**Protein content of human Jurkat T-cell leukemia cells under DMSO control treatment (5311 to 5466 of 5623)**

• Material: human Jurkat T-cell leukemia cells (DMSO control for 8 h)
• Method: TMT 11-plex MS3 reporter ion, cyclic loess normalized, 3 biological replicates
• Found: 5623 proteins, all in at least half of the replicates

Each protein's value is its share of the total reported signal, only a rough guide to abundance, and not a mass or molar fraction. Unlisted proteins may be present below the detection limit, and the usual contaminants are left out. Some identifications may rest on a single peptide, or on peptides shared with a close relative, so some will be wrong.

{"symbol": "RNF167", "protein name": "E3 ubiquitin-protein ligase RNF167", "amount (ppm)": 0.89}
{"symbol": "RBFA", "protein name": "Putative ribosome-binding factor A, mitochondrial", "amount (ppm)": 0.89}
{"symbol": "LMBRD1", "protein name": "Lysosomal cobalamin transport escort protein LMBD1", "amount (ppm)": 0.88}
{"symbol": "NECTIN1", "protein name": "Nectin-1", "amount (ppm)": 0.88}
{"symbol": "ATP2B1/ATP2B3/ATP2B2", "protein name": "Plasma membrane calcium-transporting ATPase 1", "amount (ppm)": 0.87}
{"symbol": "PLA2G7", "protein name": "Platelet-activating factor acetylhydrolase", "amount (ppm)": 0.87}
{"symbol": "SMAP1", "protein name": "Stromal membrane-associated protein 1", "amount (ppm)": 0.86}
{"symbol": "SPTBN2", "protein name": "Spectrin beta chain, non-erythrocytic 2", "amount (ppm)": 0.86}
{"symbol": "BBX", "protein name": "HMG box transcription factor BBX", "amount (ppm)": 0.86}
{"symbol": "SELENOS", "protein name": "Selenoprotein S", "amount (ppm)": 0.86}
{"symbol": "GK3/GK", "protein name": "Glycerol kinase 3", "amount (ppm)": 0.86}
{"symbol": "PMF1", "protein name": "Polyamine-modulated factor 1", "amount (ppm)": 0.85}
{"symbol": "FBXO11", "protein name": "F-box only protein 11", "amount (ppm)": 0.85}
{"symbol": "ZNFX1", "protein name": "NFX1-type zinc finger-containing protein 1", "amount (ppm)": 0.85}
{"symbol": "NCOA6", "protein name": "Nuclear receptor coactivator 6", "amount (ppm)": 0.84}
{"symbol": "GK5", "protein name": "Glycerol kinase 5", "amount (ppm)": 0.84}
{"symbol": "EHBP1", "protein name": "EH domain-binding protein 1", "amount (ppm)": 0.84}
{"symbol": "SAYSD1", "protein name": "SAYSvFN domain-containing protein 1", "amount (ppm)": 0.84}
{"symbol": "PPP4R3B", "protein name": "Serine/threonine-protein phosphatase 4 regulatory subunit 3B", "amount (ppm)": 0.84}
{"symbol": "DNAJB2", "protein name": "DnaJ homolog subfamily B member 2", "amount (ppm)": 0.83}
{"symbol": "CFAP410", "protein name": "Cilia- and flagella-associated protein 410", "amount (ppm)": 0.83}
{"symbol": "RAB15", "protein name": "Ras-related protein Rab-15", "amount (ppm)": 0.82}
{"symbol": "ODR4", "protein name": "Protein odr-4 homolog", "amount (ppm)": 0.82}
{"symbol": "TLE5", "protein name": "TLE family member 5", "amount (ppm)": 0.82}
{"symbol": "C1orf198", "protein name": "Uncharacterized protein C1orf198", "amount (ppm)": 0.82}
{"symbol": "LIMK2", "protein name": "LIM domain kinase 2", "amount (ppm)": 0.81}
{"symbol": "NMNAT1", "protein name": "Nicotinamide/nicotinic acid mononucleotide adenylyltransferase 1", "amount (ppm)": 0.81}
{"symbol": "GAS2", "protein name": "Growth arrest-specific protein 2", "amount (ppm)": 0.81}
{"symbol": "GPATCH11", "protein name": "G patch domain-containing protein 11", "amount (ppm)": 0.81}
{"symbol": "TMEM223", "protein name": "Transmembrane protein 223", "amount (ppm)": 0.81}
{"symbol": "NAB2", "protein name": "NGFI-A-binding protein 2", "amount (ppm)": 0.81}
{"symbol": "MRM1", "protein name": "rRNA methyltransferase 1, mitochondrial", "amount (ppm)": 0.8}
{"symbol": "EML3", "protein name": "Echinoderm microtubule-associated protein-like 3", "amount (ppm)": 0.79}
{"symbol": "ATXN1L", "protein name": "Ataxin-1-like", "amount (ppm)": 0.79}
{"symbol": "ZBTB8OS", "protein name": "Protein archease", "amount (ppm)": 0.79}
{"symbol": "RNF10", "protein name": "E3 ubiquitin-protein ligase RNF10", "amount (ppm)": 0.79}
{"symbol": "TGS1", "protein name": "Trimethylguanosine synthase", "amount (ppm)": 0.79}
{"symbol": "YY1AP1", "protein name": "YY1-associated protein 1", "amount (ppm)": 0.79}
{"symbol": "DAPK3", "protein name": "Death-associated protein kinase 3", "amount (ppm)": 0.78}
{"symbol": "PLEKHO2", "protein name": "Pleckstrin homology domain-containing family O member 2", "amount (ppm)": 0.78}
{"symbol": "RGPD3/RGPD4", "protein name": "RanBP2-like and GRIP domain-containing protein 3", "amount (ppm)": 0.76}
{"symbol": "HLCS", "protein name": "Biotin--protein ligase", "amount (ppm)": 0.76}
{"symbol": "HEATR6", "protein name": "HEAT repeat-containing protein 6", "amount (ppm)": 0.76}
{"symbol": "WIPF2", "protein name": "WAS/WASL-interacting protein family member 2", "amount (ppm)": 0.76}
{"symbol": "PRR36", "protein name": "Proline-rich protein 36", "amount (ppm)": 0.75}
{"symbol": "GGNBP2", "protein name": "Gametogenetin-binding protein 2", "amount (ppm)": 0.75}
{"symbol": "CIB1", "protein name": "Calcium and integrin-binding protein 1", "amount (ppm)": 0.75}
{"symbol": "MRPL18", "protein name": "Large ribosomal subunit protein uL18m", "amount (ppm)": 0.75}
{"symbol": "HINT3", "protein name": "Adenosine 5'-monophosphoramidase HINT3", "amount (ppm)": 0.75}
{"symbol": "POLG2", "protein name": "DNA polymerase subunit gamma-2", "amount (ppm)": 0.75}
{"symbol": "KIF18A", "protein name": "Kinesin-like protein KIF18A", "amount (ppm)": 0.75}
{"symbol": "TOPORS", "protein name": "E3 ubiquitin-protein ligase Topors", "amount (ppm)": 0.74}
{"symbol": "FCHSD2", "protein name": "F-BAR and double SH3 domains protein 2", "amount (ppm)": 0.74}
{"symbol": "CD63", "protein name": "CD63 antigen", "amount (ppm)": 0.74}
{"symbol": "CCDC85C", "protein name": "Coiled-coil domain-containing protein 85C", "amount (ppm)": 0.74}
{"symbol": "HBQ1", "protein name": "Hemoglobin subunit theta-1", "amount (ppm)": 0.74}
{"symbol": "NSUN6", "protein name": "tRNA (cytosine(72)-C(5))-methyltransferase NSUN6", "amount (ppm)": 0.73}
{"symbol": "TANK", "protein name": "TRAF family member-associated NF-kappa-B activator", "amount (ppm)": 0.73}
{"symbol": "SMG9", "protein name": "Nonsense-mediated mRNA decay factor SMG9", "amount (ppm)": 0.73}
{"symbol": "TRAT1", "protein name": "T-cell receptor-associated transmembrane adapter 1", "amount (ppm)": 0.72}
{"symbol": "PRDM2", "protein name": "PR domain zinc finger protein 2", "amount (ppm)": 0.72}
{"symbol": "KCMF1", "protein name": "E3 ubiquitin-protein ligase KCMF1", "amount (ppm)": 0.72}
{"symbol": "R3HCC1L", "protein name": "Coiled-coil domain-containing protein R3HCC1L", "amount (ppm)": 0.72}
{"symbol": "RAP2A", "protein name": "Ras-related protein Rap-2a", "amount (ppm)": 0.72}
{"symbol": "RIMOC1", "protein name": "RAB7A-interacting MON1-CCZ1 complex subunit 1", "amount (ppm)": 0.72}
{"symbol": "METTL6", "protein name": "tRNA N(3)-cytidine methyltransferase METTL6", "amount (ppm)": 0.71}
{"symbol": "CENPU", "protein name": "Centromere protein U", "amount (ppm)": 0.7}
{"symbol": "CD7", "protein name": "T-cell antigen CD7", "amount (ppm)": 0.7}
{"symbol": "KDM5D/KDM5C", "protein name": "Lysine-specific demethylase 5D", "amount (ppm)": 0.7}
{"symbol": "RAB3IP", "protein name": "Rab-3A-interacting protein", "amount (ppm)": 0.7}
{"symbol": "PODXL", "protein name": "Podocalyxin", "amount (ppm)": 0.7}
{"symbol": "CD247", "protein name": "T-cell surface glycoprotein CD3 zeta chain", "amount (ppm)": 0.69}
{"symbol": "ALAS1", "protein name": "5-aminolevulinate synthase, non-specific, mitochondrial", "amount (ppm)": 0.69}
{"symbol": "IVNS1ABP", "protein name": "Influenza virus NS1A-binding protein", "amount (ppm)": 0.69}
{"symbol": "LIN37", "protein name": "Protein lin-37 homolog", "amount (ppm)": 0.69}
{"symbol": "ARPP19", "protein name": "cAMP-regulated phosphoprotein 19", "amount (ppm)": 0.68}
{"symbol": "ASB3", "protein name": "Ankyrin repeat and SOCS box protein 3", "amount (ppm)": 0.68}
{"symbol": "WDR81", "protein name": "WD repeat-containing protein 81", "amount (ppm)": 0.68}
{"symbol": "ALS2", "protein name": "Alsin", "amount (ppm)": 0.67}
{"symbol": "MAP4K2", "protein name": "Mitogen-activated protein kinase kinase kinase kinase 2", "amount (ppm)": 0.67}
{"symbol": "NRGN", "protein name": "Neurogranin", "amount (ppm)": 0.67}
{"symbol": "FEM1B", "protein name": "Protein fem-1 homolog B", "amount (ppm)": 0.67}
{"symbol": "RNF115", "protein name": "E3 ubiquitin-protein ligase RNF115", "amount (ppm)": 0.67}
{"symbol": "B4GAT1", "protein name": "Beta-1,4-glucuronyltransferase 1", "amount (ppm)": 0.66}
{"symbol": "CENPS", "protein name": "Centromere protein S", "amount (ppm)": 0.66}
{"symbol": "PHLDB3", "protein name": "Pleckstrin homology-like domain family B member 3", "amount (ppm)": 0.66}
{"symbol": "RNF149", "protein name": "E3 ubiquitin-protein ligase RNF149", "amount (ppm)": 0.66}
{"symbol": "TASP1", "protein name": "Threonine aspartase 1", "amount (ppm)": 0.66}
{"symbol": "TPCN2", "protein name": "Two pore channel protein 2", "amount (ppm)": 0.66}
{"symbol": "RBFOX2/RBFOX1", "protein name": "RNA binding protein fox-1 homolog 2", "amount (ppm)": 0.66}
{"symbol": "PMS2", "protein name": "Mismatch repair endonuclease PMS2", "amount (ppm)": 0.66}
{"symbol": "METTL21A", "protein name": "Protein N-lysine methyltransferase METTL21A", "amount (ppm)": 0.66}
{"symbol": "AFF1", "protein name": "AF4/FMR2 family member 1", "amount (ppm)": 0.65}
{"symbol": "CEP20", "protein name": "Centrosomal protein 20", "amount (ppm)": 0.65}
{"symbol": "FBXO45", "protein name": "F-box/SPRY domain-containing protein 1", "amount (ppm)": 0.65}
{"symbol": "TRMT61B", "protein name": "tRNA (adenine(58)-N(1))-methyltransferase, mitochondrial", "amount (ppm)": 0.64}
{"symbol": "TCHP", "protein name": "Trichoplein keratin filament-binding protein", "amount (ppm)": 0.64}
{"symbol": "OGFOD3", "protein name": "2-oxoglutarate and iron-dependent oxygenase domain-containing protein 3", "amount (ppm)": 0.64}
{"symbol": "LMF2", "protein name": "Lipase maturation factor 2", "amount (ppm)": 0.64}
{"symbol": "SLCO3A1", "protein name": "Solute carrier organic anion transporter family member 3A1", "amount (ppm)": 0.63}
{"symbol": "FBXO28", "protein name": "F-box only protein 28", "amount (ppm)": 0.63}
{"symbol": "PCTP", "protein name": "Phosphatidylcholine transfer protein", "amount (ppm)": 0.63}
{"symbol": "FOXP1", "protein name": "Forkhead box protein P1", "amount (ppm)": 0.63}
{"symbol": "DPH2", "protein name": "2-(3-amino-3-carboxypropyl)histidine synthase subunit 2", "amount (ppm)": 0.62}
{"symbol": "DGCR6L/DGCR6", "protein name": "Protein DGCR6L", "amount (ppm)": 0.62}
{"symbol": "SNX4", "protein name": "Sorting nexin-4", "amount (ppm)": 0.62}
{"symbol": "TCEA2", "protein name": "Transcription elongation factor A protein 2", "amount (ppm)": 0.61}
{"symbol": "UBE2E3", "protein name": "Ubiquitin-conjugating enzyme E2 E3", "amount (ppm)": 0.61}
{"symbol": "KATNB1", "protein name": "Katanin p80 WD40 repeat-containing subunit B1", "amount (ppm)": 0.6}
{"symbol": "BRMS1", "protein name": "Breast cancer metastasis-suppressor 1", "amount (ppm)": 0.6}
{"symbol": "TAF5L", "protein name": "TAF5-like RNA polymerase II p300/CBP-associated factor-associated factor 65 kDa subunit 5L", "amount (ppm)": 0.6}
{"symbol": "FASTKD3", "protein name": "FAST kinase domain-containing protein 3, mitochondrial", "amount (ppm)": 0.6}
{"symbol": "MEF2C", "protein name": "Myocyte-specific enhancer factor 2C", "amount (ppm)": 0.59}
{"symbol": "WARS2", "protein name": "Tryptophan--tRNA ligase, mitochondrial", "amount (ppm)": 0.59}
{"symbol": "SLC9A6", "protein name": "Sodium/hydrogen exchanger 6", "amount (ppm)": 0.59}
{"symbol": "PAN2", "protein name": "PAN2-PAN3 deadenylation complex catalytic subunit PAN2", "amount (ppm)": 0.58}
{"symbol": "DCAF15", "protein name": "DDB1- and CUL4-associated factor 15", "amount (ppm)": 0.58}
{"symbol": "MEA1", "protein name": "Male-enhanced antigen 1", "amount (ppm)": 0.58}
{"symbol": "MRPL32", "protein name": "Large ribosomal subunit protein bL32m", "amount (ppm)": 0.57}
{"symbol": "DMAC2L", "protein name": "ATP synthase subunit s, mitochondrial", "amount (ppm)": 0.57}
{"symbol": "ZNF324", "protein name": "Zinc finger protein 324A", "amount (ppm)": 0.56}
{"symbol": "UBAP1", "protein name": "Ubiquitin-associated protein 1", "amount (ppm)": 0.56}
{"symbol": "AP5S1", "protein name": "AP-5 complex subunit sigma-1", "amount (ppm)": 0.55}
{"symbol": "PTCD2", "protein name": "Pentatricopeptide repeat-containing protein 2, mitochondrial", "amount (ppm)": 0.55}
{"symbol": "BIRC2", "protein name": "Baculoviral IAP repeat-containing protein 2", "amount (ppm)": 0.55}
{"symbol": "ZCCHC10", "protein name": "Zinc finger CCHC domain-containing protein 10", "amount (ppm)": 0.55}
{"symbol": "DGKQ", "protein name": "Diacylglycerol kinase theta", "amount (ppm)": 0.55}
{"symbol": "LOC402624", "protein name": "C2H2-type domain-containing protein", "amount (ppm)": 0.54}
{"symbol": "CD151", "protein name": "CD151 antigen", "amount (ppm)": 0.54}
{"symbol": "ATP13A3", "protein name": "Polyamine-transporting ATPase 13A3", "amount (ppm)": 0.54}
{"symbol": "ATF2", "protein name": "Cyclic AMP-dependent transcription factor ATF-2", "amount (ppm)": 0.53}
{"symbol": "ELF2", "protein name": "ETS-related transcription factor Elf-2", "amount (ppm)": 0.53}
{"symbol": "GSKIP", "protein name": "GSK3B-interacting protein", "amount (ppm)": 0.53}
{"symbol": "HSPA12B", "protein name": "Heat shock 70 kDa protein 12B", "amount (ppm)": 0.53}
{"symbol": "PPM1D", "protein name": "Protein phosphatase 1D", "amount (ppm)": 0.52}
{"symbol": "PRKACB", "protein name": "cAMP-dependent protein kinase catalytic subunit beta", "amount (ppm)": 0.52}
{"symbol": "STK25", "protein name": "Serine/threonine-protein kinase 25", "amount (ppm)": 0.52}
{"symbol": "CCDC82", "protein name": "Coiled-coil domain-containing protein 82", "amount (ppm)": 0.52}
{"symbol": "BAK1", "protein name": "Bcl-2 homologous antagonist/killer", "amount (ppm)": 0.52}
{"symbol": "ARG2", "protein name": "Arginase-2, mitochondrial", "amount (ppm)": 0.51}
{"symbol": "NCOA4", "protein name": "Nuclear receptor coactivator 4", "amount (ppm)": 0.51}
{"symbol": "TIMM10B", "protein name": "Mitochondrial import inner membrane translocase subunit Tim10 B", "amount (ppm)": 0.51}
{"symbol": "ZDHHC17", "protein name": "Palmitoyltransferase ZDHHC17", "amount (ppm)": 0.51}
{"symbol": "MOSPD1", "protein name": "Motile sperm domain-containing protein 1", "amount (ppm)": 0.51}
{"symbol": "IFI30", "protein name": "Gamma-interferon-inducible lysosomal thiol reductase", "amount (ppm)": 0.51}
{"symbol": "EMC6", "protein name": "ER membrane protein complex subunit 6", "amount (ppm)": 0.51}
{"symbol": "MSRB2", "protein name": "Methionine-R-sulfoxide reductase B2, mitochondrial", "amount (ppm)": 0.5}
{"symbol": "ZNF865", "protein name": "Zinc finger protein 865", "amount (ppm)": 0.5}
{"symbol": "MED12L", "protein name": "Mediator of RNA polymerase II transcription subunit 12-like protein", "amount (ppm)": 0.49}
{"symbol": "CGREF1", "protein name": "Cell growth regulator with EF hand domain protein 1", "amount (ppm)": 0.49}
{"symbol": "SLIT1", "protein name": "Slit homolog 1 protein", "amount (ppm)": 0.48}
{"symbol": "YIF1A", "protein name": "Protein YIF1A", "amount (ppm)": 0.48}
{"symbol": "CENPV", "protein name": "Centromere protein V", "amount (ppm)": 0.48}
{"symbol": "CCDC71L", "protein name": "Coiled-coil domain-containing protein 71L", "amount (ppm)": 0.48}
{"symbol": "ZNF711", "protein name": "Zinc finger protein 711", "amount (ppm)": 0.47}
{"symbol": "RECQL4", "protein name": "ATP-dependent DNA helicase Q4", "amount (ppm)": 0.46}